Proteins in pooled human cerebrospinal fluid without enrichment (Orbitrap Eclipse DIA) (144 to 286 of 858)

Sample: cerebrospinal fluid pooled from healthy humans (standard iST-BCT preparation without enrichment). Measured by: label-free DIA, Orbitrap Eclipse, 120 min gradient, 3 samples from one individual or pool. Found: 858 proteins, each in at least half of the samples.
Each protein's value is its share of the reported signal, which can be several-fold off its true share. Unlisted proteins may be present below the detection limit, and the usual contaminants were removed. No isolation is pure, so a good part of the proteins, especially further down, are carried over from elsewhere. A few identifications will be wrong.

rank,gene,protein_id,name,amount (%)
144,SCG5,P05408,Neuroendocrine protein 7B2,0.042
145,PKM,P14618,Pyruvate kinase PKM,0.042
146,ABCA2,Q9BZC7,ATP-binding cassette sub-family A member 2,0.041
147,NRXN1,Q9ULB1,Neurexin-1,0.041
148,KLKB1,P03952,Plasma kallikrein,0.04
149,LDHB,P07195,L-lactate dehydrogenase B chain,0.038
150,SERPINF2,P08697,Alpha-2-antiplasmin,0.038
151,FGB,P02675,Fibrinogen beta chain,0.038
152,CTSH,P09668,Pro-cathepsin H,0.037
153,ITIH1,P19827,Inter-alpha-trypsin inhibitor heavy chain H1,0.036
154,C2,P06681,Complement C2,0.036
155,FGA,P02671,Fibrinogen alpha chain,0.036
156,PTPRS,Q13332,Receptor-type tyrosine-protein phosphatase S,0.036
157,SEMA7A,O75326,Semaphorin-7A,0.036
158,IGKV2-30,P06310,Immunoglobulin kappa variable 2-30,0.035
159,HBA1,P69905,Hemoglobin subunit alpha,0.035
160,WFIKKN2,Q8TEU8,"WAP, Kazal, immunoglobulin, Kunitz and NTR domain-containing protein 2",0.035
161,SOD3,P08294,Extracellular superoxide dismutase [Cu-Zn],0.035
162,RELN,P78509,Reelin,0.034
163,MYDGF,Q969H8,Myeloid-derived growth factor,0.034
164,COL1A1,P02452,Collagen alpha-1(I) chain,0.034
165,CADM3,Q8N126,Cell adhesion molecule 3,0.033
166,CD14,P08571,Monocyte differentiation antigen CD14,0.033
167,NUCB1,Q02818,Nucleobindin-1,0.033
168,SOD2,P04179,"Superoxide dismutase [Mn], mitochondrial",0.033
169,IGKV3D-20,A0A0C4DH25,Immunoglobulin kappa variable 3D-20,0.033
170,PLD3,Q8IV08,5'-3' exonuclease PLD3,0.033
171,ITIH2,P19823,Inter-alpha-trypsin inhibitor heavy chain H2,0.033
172,LAMP2,P13473,Lysosome-associated membrane glycoprotein 2,0.032
173,PLTP,P55058,Phospholipid transfer protein,0.032
174,COLEC12,Q5KU26,Collectin-12,0.032
175,CACNA2D1,P54289,Voltage-dependent calcium channel subunit alpha-2/delta-1,0.032
176,LYZ,P61626,Lysozyme C,0.031
177,OPCML,Q14982,Opioid-binding protein/cell adhesion molecule,0.031
178,PON1,P27169,Serum paraoxonase/arylesterase 1,0.031
179,BCAN,Q96GW7,Brevican core protein,0.031
180,GDA,Q9Y2T3,Guanine deaminase,0.031
181,QDPR,P09417,Dihydropteridine reductase,0.031
182,PAM,P19021,Peptidyl-glycine alpha-amidating monooxygenase,0.03
183,AMBP,P02760,Protein AMBP,0.03
184,CPQ,Q9Y646,Carboxypeptidase Q,0.03
185,C4A,P0C0L4,Complement C4-A,0.03
186,CFI,P05156,Complement factor I,0.03
187,PLXDC2,Q6UX71,Plexin domain-containing protein 2,0.029
188,SAA4,P35542,Serum amyloid A-4 protein,0.029
189,NCAN,O14594,Neurocan core protein,0.029
190,CALR,P27797,Calreticulin,0.029
191,C1QB,P02746,Complement C1q subcomponent subunit B,0.029
192,EPDR1,Q9UM22,Mammalian ependymin-related protein 1,0.028
193,RARRES2,Q99969,Retinoic acid receptor responder protein 2,0.028
194,PRRT3,Q5FWE3,Proline-rich transmembrane protein 3,0.028
195,ICOSLG,O75144,ICOS ligand,0.028
196,PROS1,P07225,Vitamin K-dependent protein S,0.028
197,CRTAC1,Q9NQ79,Cartilage acidic protein 1,0.027
198,TAC1,P20366,Protachykinin-1,0.026
199,SERPINA7,P05543,Thyroxine-binding globulin,0.026
200,IGHV3-15,A0A0B4J1V0,Immunoglobulin heavy variable 3-15,0.026
201,C1R,P00736,Complement C1r subcomponent,0.026
202,NEO1,Q92859,Neogenin,0.026
203,SLITRK1,Q96PX8,SLIT and NTRK-like protein 1,0.025
204,CDH4,P55283,Cadherin-4,0.025
205,NPDC1,Q9NQX5,Neural proliferation differentiation and control protein 1,0.024
206,GPR37L1,O60883,G-protein coupled receptor 37-like 1,0.024
207,IGKV2-28/IGKV2-40/IGKV2D-40/…,A0A075B6P5,Immunoglobulin kappa variable 2-28,0.024
208,ISLR,O14498,Immunoglobulin superfamily containing leucine-rich repeat protein,0.024
209,GFAP,P14136,Glial fibrillary acidic protein,0.023
210,FSTL1,Q12841,Follistatin-related protein 1,0.023
211,SERPINA6,P08185,Corticosteroid-binding globulin,0.023
212,OMG,P23515,Oligodendrocyte-myelin glycoprotein,0.023
213,APOC1,P02654,Apolipoprotein C-I,0.023
214,SEZ6L,Q9BYH1,Seizure 6-like protein,0.023
215,PIK3IP1,Q96FE7,Phosphoinositide-3-kinase-interacting protein 1,0.023
216,MMP2,P08253,72 kDa type IV collagenase,0.023
217,FGFR3,P22607,Fibroblast growth factor receptor 3,0.022
218,PRKCSH,P14314,Glucosidase 2 subunit beta,0.022
219,GNPTG,Q9UJJ9,N-acetylglucosamine-1-phosphotransferase subunit gamma,0.022
220,SPARC,P09486,SPARC,0.022
221,DCC,P43146,Netrin receptor DCC,0.022
222,VASN,Q6EMK4,Vasorin,0.022
223,MASP1,P48740,Mannan-binding lectin serine protease 1,0.022
224,CARTPT,Q16568,Cocaine- and amphetamine-regulated transcript protein,0.022
225,FGG,P02679,Fibrinogen gamma chain,0.022
226,ALDOC,P09972,Fructose-bisphosphate aldolase C,0.022
227,PRELP,P51888,Prolargin,0.022
228,HBB,P68871,Hemoglobin subunit beta,0.021
229,FCGBP,Q9Y6R7,IgGFc-binding protein,0.021
230,NRXN3,Q9Y4C0,Neurexin-3,0.021
231,NRXN2,Q9P2S2,Neurexin-2,0.021
232,SPINT2,O43291,Kunitz-type protease inhibitor 2,0.021
233,CANT1,Q8WVQ1,Soluble calcium-activated nucleotidase 1,0.021
234,PPIA,P62937,Peptidyl-prolyl cis-trans isomerase A,0.021
235,FSTL4,Q6MZW2,Follistatin-related protein 4,0.021
236,CGREF1,Q99674,Cell growth regulator with EF hand domain protein 1,0.021
237,LRRC4B,Q9NT99,Leucine-rich repeat-containing protein 4B,0.021
238,EXTL2,Q9UBQ6,Exostosin-like 2,0.021
239,NDRG2,Q9UN36,Protein NDRG2,0.021
240,CTSZ,Q9UBR2,Cathepsin Z,0.021
241,CADM1,Q9BY67,Cell adhesion molecule 1,0.02
242,TGFBI,Q15582,Transforming growth factor-beta-induced protein ig-h3,0.02
243,NPY,P01303,Pro-neuropeptide Y,0.02
244,SIAE,Q9HAT2,Sialate O-acetylesterase,0.019
245,LMAN2,Q12907,Vesicular integral-membrane protein VIP36,0.019
246,ENO2,P09104,Gamma-enolase,0.019
247,GOLM2,Q6P4E1,Protein GOLM2,0.019
248,C8A,P07357,Complement component C8 alpha chain,0.019
249,IGHM,P01871,Immunoglobulin heavy constant mu,0.019
250,PTPRG,P23470,Receptor-type tyrosine-protein phosphatase gamma,0.018
251,RNASET2,O00584,Ribonuclease T2,0.018
252,PFN1,P07737,Profilin-1,0.018
253,PEBP4,Q96S96,Phosphatidylethanolamine-binding protein 4,0.018
254,GOT1,P17174,"Aspartate aminotransferase, cytoplasmic",0.018
255,NSG1,P42857,Neuronal vesicle trafficking-associated protein 1,0.018
256,SERPINA4,P29622,Kallistatin,0.018
257,IGSF8,Q969P0,Immunoglobulin superfamily member 8,0.018
258,SELENOP,P49908,Selenoprotein P,0.018
259,TXN,P10599,Thioredoxin,0.017
260,BTD,P43251,Biotinidase,0.017
261,SORCS3,Q9UPU3,VPS10 domain-containing receptor SorCS3,0.017
262,SELENBP1,Q13228,Methanethiol oxidase,0.017
263,EFNB2,P52799,Ephrin-B2,0.017
264,COMP,P49747,Cartilage oligomeric matrix protein,0.017
265,VSTM2A,Q8TAG5,V-set and transmembrane domain-containing protein 2A,0.017
266,ANXA2,P07355,Annexin A2,0.016
267,ENO1,P06733,Alpha-enolase,0.016
268,IGHV3-72,A0A0B4J1Y9,Immunoglobulin heavy variable 3-72,0.016
269,FCGR3A,P08637,Low affinity immunoglobulin gamma Fc region receptor III-A,0.016
270,PEBP1,P30086,Phosphatidylethanolamine-binding protein 1,0.016
271,MAN1A1,P33908,"Mannosyl-oligosaccharide 1,2-alpha-mannosidase IA",0.016
272,GPR158,Q5T848,Metabotropic glycine receptor,0.016
273,FAT2,Q9NYQ8,Protocadherin Fat 2,0.016
274,CPN2,P22792,Carboxypeptidase N subunit 2,0.016
275,ITIH5,Q86UX2,Inter-alpha-trypsin inhibitor heavy chain H5,0.016
276,MEGF8,Q7Z7M0,Multiple epidermal growth factor-like domains protein 8,0.016
277,PRDX1,Q06830,Peroxiredoxin-1,0.015
278,FRZB,Q92765,Secreted frizzled-related protein 3,0.015
279,NPTX1,Q15818,Neuronal pentraxin-1,0.015
280,ICAM5,Q9UMF0,Intercellular adhesion molecule 5,0.015
281,AGRN,O00468,Agrin,0.015
282,NID2,Q14112,Nidogen-2,0.015
283,C16orf89,Q6UX73,UPF0764 protein C16orf89,0.015
284,IL6ST,P40189,Interleukin-6 receptor subunit beta,0.015
285,L1CAM,P32004,Neural cell adhesion molecule L1,0.015
286,LRP1,Q07954,Prolow-density lipoprotein receptor-related protein 1,0.015